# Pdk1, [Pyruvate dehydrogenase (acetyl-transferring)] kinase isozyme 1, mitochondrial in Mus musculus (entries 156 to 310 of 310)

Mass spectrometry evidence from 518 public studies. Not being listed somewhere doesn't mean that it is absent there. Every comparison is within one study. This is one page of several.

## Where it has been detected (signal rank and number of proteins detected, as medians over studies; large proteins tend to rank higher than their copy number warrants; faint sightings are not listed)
posterior presomitic mesoderm; rank 3600 of 7400 (1 study)
jejunum; rank 3700 of 7600 (2 studies)
proximal colon; rank 3300 of 5900 (1 study)
forebrain; rank 3700 of 7600 (1 study)
mIMCD3 cells; rank 3200 of 5400 (1 study)
primary neurons; rank 4100 of 9200 (1 study)
retina; rank 3600 of 6700 (4 studies, 2600 to 3800)
ML-1 cells; rank 3600 of 7000 (1 study)
head; rank 3300 of 5800 (1 study)
glomeruli; rank 4300 of 9700 (1 study)
alveolar macrophages; rank 2800 of 4000 (1 study)
lung; rank 3700 of 6800 (10 studies, middle half 2200 to 4500)
somites; rank 3900 of 7500 (1 study)
forebrain excitatory neurons; rank 3100 of 4700 (1 study)
sciatic nerve; rank 3800 of 7000 (3 studies, 3500 to 4400)
anterior presomitic mesoderm; rank 3900 of 7500 (1 study)
preosteoclasts; rank 3400 of 5600 (1 study)
tenocytes; rank 3600 of 6200 (1 study)
pancreatic epithelial cells; rank 3400 of 5400 (1 study)
small cell lung cancer cells; rank 3600 of 5700 (1 study)
Hoxb8 progenitor cells; rank 3300 of 4800 (1 study)
paw skin; rank 4000 of 6900 (2 studies, 3900 to 4000)
pancreatic cancer cells; rank 4000 of 7100 (1 study)
E0771 cells; rank 3700 of 6000 (1 study)
J774A.1 cells; rank 3700 of 5900 (1 study)
cortical astrocytes; rank 4000 of 6500 (1 study)
pericytes; rank 3500 of 5000 (1 study)
embryonic fibroblasts; rank 4100 of 6900 (6 studies, 1600 to 4800)
bEnd.3 cells; rank 3700 of 5300 (2 studies, 3400 to 3900)
dorsal root ganglion; rank 4500 of 7900 (3 studies, 3200 to 4700)
lung tumor; rank 3700 of 5500 (1 study)
ileum; rank 3900 of 6100 (1 study)
cancer-associated fibroblasts; rank 3800 of 5500 (1 study)
NIH-3T3 cells; rank 4300 of 6800 (3 studies, 2100 to 4700)
kidney glomerulus; rank 4900 of 8800 (1 study)
LM3 cells; rank 4000 of 5800 (1 study)
intestine; rank 4700 of 8000 (1 study)
small intestine; rank 4100 of 6000 (2 studies, 3500 to 4700)
bone marrow inflammatory monocytes; rank 4300 of 6700 (1 study)
spinal cord stem cell cultures; rank 4700 of 7700 (1 study)
pelvis; rank 4200 of 6100 (1 study)

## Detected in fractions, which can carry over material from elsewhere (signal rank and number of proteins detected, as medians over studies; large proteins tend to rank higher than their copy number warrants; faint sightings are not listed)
heart left ventricle, soluble fraction; rank 270 of 3800 (1 study)
heart, mitochondria; rank 240 of 1100 (6 studies, 180 to 320)
brown adipocytes, mitochondria; rank 440 of 3200 (1 study)
brown adipose tissue, mitochondria; rank 330 of 1300 (4 studies, 260 to 500)
skeletal muscle, mitochondria; rank 300 of 1000 (1 study)
heart, membranes; rank 720 of 4900 (1 study)
liver, mitochondria; rank 480 of 1600 (1 study)
brain, mitochondria; rank 710 of 3100 (1 study)
striatum, synaptosomes; rank 1100 of 7800 (1 study)
gastrocnemius muscle, soluble fraction; rank 960 of 4300 (1 study)
heart, decellularized extracellular matrix; rank 760 of 2600 (1 study)
intestinal organoids, mitochondria; rank 790 of 2700 (1 study)
cerebral cortex, synaptosomes; rank 1500 of 8100 (1 study)
hippocampus, synaptosomes; rank 1500 of 8100 (1 study)
cortical neuron soma, soma; rank 1400 of 5800 (1 study)
bone marrow, membranes; rank 1700 of 8500 (1 study)
small intestinal epithelial cells, membranes; rank 1600 of 6400 (1 study)
liver, cytoplasm; rank 1700 of 6600 (1 study)

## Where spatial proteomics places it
mitochondrion; cortical neurons, primary neurons, kidney, liver, tibialis anterior muscle, E14TG2a cells, RAW264.7 cells

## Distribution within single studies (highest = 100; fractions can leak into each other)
kidney 100, lung 22, spleen 15, thymus 10
heart 100, brain 25, skeletal muscle 15, stomach 13, down to spleen 6
dorsal spinal cord 100, paw skin 55, dorsal root ganglion 48, sciatic nerve 44
fractions of neural stem cells: cytosol 100, whole 74, nucleus 49
hippocampus 100, frontal cortex 85, septum 70, striatum 68, down to cerebellum 33
fractions of 4T1 cells: blebbisomes 100, motile vesicles 97, 2800 g pellet 90, large extracellular vesicles 20, down to small extracellular vesicles 1

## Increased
Lactobacillus reuteri lysate vs untreated, day 2 of differentiation, in 3T3-L1 adipocytes differentiated in culture: 1.7x (n=4)
Lactobacillus reuteri lysate vs untreated, day 8 of differentiation, in 3T3-L1 adipocytes differentiated in culture: 1.7x (n=4)
TLR9 ligand added vs none, in wild-type B cells stimulated with anti-IgM and anti-CD40, in splenic CD23+ B cells from mice, purified and stimulated in vitro: 1.9x (n=4)
TLR9 ligand added vs none, in Rock1 knockout B cells stimulated with anti-IgM and anti-CD40, in splenic CD23+ B cells from mice, purified and stimulated in vitro: 2.3x (n=4)
quizartinib (24 h) vs untreated, in mouse Ba/F3 cells expressing FLT3-ITD with the insertion in the juxtamembrane domain: 1.7x (n=4)
voluntary wheel running vs sedentary, female mice at ZT4, in biceps femoris muscle of young mice: 1.5x (n=3)
4 weeks vs 1 week of age, in brain of C57BL/6J mice: 1.5x (n=9)
24 h starvation vs untreated, in cultured Kras-driven mouse cancer cells (PMXS vector control line): 1.4x (n=3)
24 h of epiblast-like cell induction vs untreated, in mouse embryonic stem cells (E14TG2a) differentiated towards epiblast-like cells: 2.5x (n=4)
48 h of epiblast-like cell induction vs untreated, in mouse embryonic stem cells (E14TG2a) differentiated towards epiblast-like cells: 2.6x (n=4)
72 h of epiblast-like cell induction vs untreated, in mouse embryonic stem cells (E14TG2a) differentiated towards epiblast-like cells: 2x (n=4)
serum/LIF steady state vs 2iL ground state, in mouse E14Tg2a embryonic stem cells: 2.2x (n=3)
epiblast-like stem cells (72 h) vs 2iL ground state, in mouse E14Tg2a embryonic stem cells: 3x (n=3)
2iL to serum/LIF for 1 day vs 2iL, in mouse E14Tg2a embryonic stem cells: 1.8x (n=3)
2iL to serum/LIF for 3 days vs 2iL, in mouse E14Tg2a embryonic stem cells: 3x (n=3); this study has 5 more such comparisons
XO vs XX wild type, in female 1.8 XX mouse embryonic stem cells: 1.8x (n=6)
4 weeks vs 1 week of age, in kidney of C57BL/6J mice: 1.7x (n=10)
NPLC0393 vs no NPLC0393, both with CCl4, in liver of male C57BL/6 mice: 1.5x (n=3)
Mettl9 knockout vs wild type, in neural stem cells differentiated in culture from mouse E14 embryonic stem cells: quantified only in Mettl9 KO (n=3)
anoxia vs normoxia, both in stiff collagen matrix, in NIH 3T3 mouse fibroblasts embedded in 3D collagen type I matrices: 1.9x (n=3)
postnatal day 15 vs day 10, in oocytes isolated from mouse ovaries: 1.7x (n=6)
overfeeding-induced obesity vs ad libitum obesity, in conditioned medium from ex vivo cultured perigonadal adipose tissue of adult male C57BL/6J mice: 3.1x (n=5)
24 h 2D culture of primary hepatocytes vs whole liver, in primary hepatocytes isolated from liver of adult male C57BL/6NTac mice and 2D-cultured vs liver of adult male C57BL/6NTac mice: 1.8x (n=8)
cold (5 °C) vs thermoneutral (30 °C), 3 weeks, in subcutaneous white adipose tissue of male C57BL/6J mice: 2.2x (n=5)
Mov10l1 conditional knockout vs littermate control, in testes of adult mice: 2.4x (n=5)
5% protein vs 20% protein diet, both high-carbohydrate, wild type, in white adipose tissue of mice: 2.6x (n=4)

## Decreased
LPS + IL-4 stimulation vs naive, in primary B cells from mouse lymph nodes, activated in culture: 1.6x (n=3)
activated vs naive, in primary B cells from mouse lymph nodes: 3.7x (n=3)
LPS and IL-4 (24 h) vs naive, in CD19+ B cells sorted from lymph nodes of adult C57BL/6 mice: 2x (n=3)
anti-CD40 (40 h) vs naive, in B cells purified from lymph nodes of adult C57BL/6 mice: 2x (n=3)
anti-IgM (40 h) vs naive, in B cells purified from lymph nodes of adult C57BL/6 mice: 1.8x (n=3)
cold (6 °C) for 3 days vs thermoneutrality (30 °C), in crude mitochondrial fraction from brown adipose tissue of adult mice: 1.6x (n=3)
cold (6 °C) for 7 days vs thermoneutrality (30 °C), in crude mitochondrial fraction from brown adipose tissue of adult mice: 1.9x (n=3)
germline Ucp1 knockout vs wild type, in brown adipose tissue of adult mice: 1.4x (n=8)
high-fat diet vs normal chow diet, in interscapular brown adipose tissue of mice: 1.5x (n=4)
Zbed6 knockout vs wild type, in C2C12 mouse myoblast cells: 2.7x
Cct8 knockout vs wild type, resting, in naive CD4 T cells sorted from lymph nodes of mice: 2.4x (n=3)
24 h anti-CD3/CD28 activation vs resting, wild type, in naive CD4 T cells sorted from lymph nodes of mice: 2.4x (n=3)
FOXK1 overexpression vs empty vector, both activated with CD3/CD28 for 24 h, in primary CD4+ T cells from mice transduced with a Foxk1 vector vs primary CD4+ T cells from mice transduced with an empty vector: 1.5x (n=4)
FOXK1 overexpression vs empty vector, both activated with CD3/CD28 for 48 h, in primary CD4+ T cells from mice transduced with a Foxk1 vector vs primary CD4+ T cells from mice transduced with an empty vector: 1.5x (n=4)
CD3/CD28 activation for 48 h vs non-stimulated, empty vector, in primary CD4+ T cells from mice transduced with an empty vector: 1.8x (n=4)
Dot1l knockout vs wild type, in mouse CD8 T cells activated and expanded in culture for 8 days: 1.5x (n=4)
CD3/CD28 stimulation for 48 h vs not stimulated, Foxk1 knockout, in CD8+ T cells from wild-type mice: 2.8x (n=4)
CRM12 C. rodentium-attached cells (6 dpi) vs uninfected, in EpCAM+ colonic epithelial cells sorted from distal colon of C57BL/6 mice: 1.3x (n=3)
Usp30 knockout vs wild type, IL-2 maintained, in in vitro activated cytotoxic T lymphocytes from mouse, maintained in IL-2: 4.9x (n=4)
Usp30 knockout vs wild type, both restimulated with anti-CD3 for 4.5 h, in in vitro activated cytotoxic T lymphocytes from mouse, maintained in IL-2: 4.6x (n=4)
Usp30 knockout vs wild type, both restimulated with anti-CD3 for 4.5 h plus cycloheximide, in in vitro activated cytotoxic T lymphocytes from mouse, maintained in IL-2: 5.6x (n=4)
2i + LIF medium vs serum + LIF medium, in 46C mouse embryonic stem cells: 3.2x (n=2)
72 h vs 0 h, in mouse embryonic stem cell-derived gastruloids: 1.5x (n=3)
96 h vs 0 h, in mouse embryonic stem cell-derived gastruloids: 1.7x (n=3)
heterozygous Chchd10 mutant knock-in vs wild type, in heart tissue of mice: 1.4x (n=4)
Rbm20 P635L knock-in vs wild type, in NP-40 soluble fraction of left ventricles of 14-17 week old mice: 1.3x (n=6)
Rbm20 R636Q knock-in vs wild type, in NP-40 soluble fraction of left ventricles of 14-17 week old mice: 1.4x (n=6)
high-fat diet-induced obesity vs chow-fed control, in inguinal white adipose tissue of adult male C57BL/6J mice: 2.9x (n=5)
ethanol vs untreated, in wild-type cells, in mouse kidney medullary (KM) cells: quantified only in WT untreated (n=3)
ethanol vs untreated, in Bbs4 knockout cells, in mouse kidney medullary (KM) cells: quantified only in Bbs4 KO untreated (n=3)
DEN-induced tumor vs saline-treated liver, in mitochondria isolated from liver of adult C3H/HeJ mice: 1.7x (n=8)
Apc/Smad4 intestinal cancer cachexia vs wild-type littermates, females, in liver of C57BL/6N-background mice: 1.4x (n=2)
CCl4 vs olive oil control, in liver of male C57BL/6 mice: 1.4x (n=3)
hepatocyte Tsc1 knockout with RagA GTP vs wild type, in livers of adult female mice after 24 h fasting: 2.5x (n=4)
liver-specific Lonp1 knockout vs wild type, in liver of mice: 2x (n=3)
hepatocyte-specific Atg7 knockout vs control, in cytoplasmic fraction of livers from 3-month-old C57BL/6 mice: 3.2x
Ndufs4 knockout vs non-targeting control, in allograft tumors of mouse melanoma cells grown in C57BL/6 mice: 1.4x (n=4)
Tmed6 knockdown vs control, in mouse MIN6 pancreatic beta-cells: 2.1x (n=4)
24 h activation with anti-CD3/CD28 vs resting, young mice, in naive CD4+ T cells purified from spleens of mice: 2.5x (n=3)
postnatal day 5 vs day 2, in oocytes isolated from mouse ovaries: 3.5x (n=6)
postnatal day 10 vs day 5, in oocytes isolated from mouse ovaries: 2.4x (n=6)
Pkp2 conditional knockout vs control, in right ventricle of mice: 1.8x (n=5)
early diplotene vs late pachytene spermatocytes, in sorted male germ cells from mouse testis: quantified only in Late pachytene (n=3)
high-fat diet vs control diet, in subcutaneous white adipose tissue of adult male C57BL/6 mice: 2.1x (n=6)
high-fat diet in low responders vs control diet, in subcutaneous white adipose tissue of adult male C57BL/6 mice: 2.2x (n=5)

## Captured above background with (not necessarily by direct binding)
Aldh1l1-TurboID astrocyte pull-down vs no-TurboID control pull-down, in streptavidin pull-downs from cortex of adult mice: 2.2x (n=5)
Mta2-GFP pull-down vs untagged control pull-down, both after Mbd3 deletion, in anti-GFP pull-downs from nuclear extracts of mouse E14 embryonic stem cells: quantified only in Mta2 bait Mbd3 deleted (n=3, technical repeats)

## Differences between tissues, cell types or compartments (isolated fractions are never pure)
MoVes vs small EVs, in extracellular vesicles from mouse 4T1 breast cancer cells: 120x higher (n=3)
MoVes vs large EVs, in extracellular vesicles from mouse 4T1 breast cancer cells: 4.1x higher (n=3)
cerebellum vs frontal cortex, in Mus musculus: 2.7x lower (n=8)
distal vs proximal colon epithelium, in Mus musculus: 1.6x higher (n=4)
dorsal spinal cord vs dorsal root ganglia, in Mus musculus: 2x higher (n=6)
BFP-positive vs reporter-negative cells, in FACS-sorted cells from mouse embryonic stem cell-derived gastruloids: 5.8x higher (n=3)
RFP-positive vs reporter-negative cells, in FACS-sorted cells from mouse embryonic stem cell-derived gastruloids: 1.7x higher (n=3)
heart vs brown adipose tissue, in Mus musculus mitochondria: 1.9x higher (n=5)
heart vs skeletal muscle mitochondria, fed, in Mus musculus mitochondria: 3.7x higher (n=5)
left atrium vs left ventricle, in heart tissue of mice: 1.6x lower (n=3)
lung vs kidney, in Mus musculus: 5.2x lower (n=3)
lung vs liver, ZT10, in Mus musculus nuclear extract: 3.5x lower (n=3)
nucleus vs whole cell input, in mouse neural stem cells: 1.5x lower (n=4)
nucleus vs cytosol, in mouse neural stem cells: 2.1x lower (n=4)
pDC vs cDC2, in Mus musculus: 1.6x lower (n=4)
thymus vs spleen, in Mus musculus: 1.6x lower (n=3)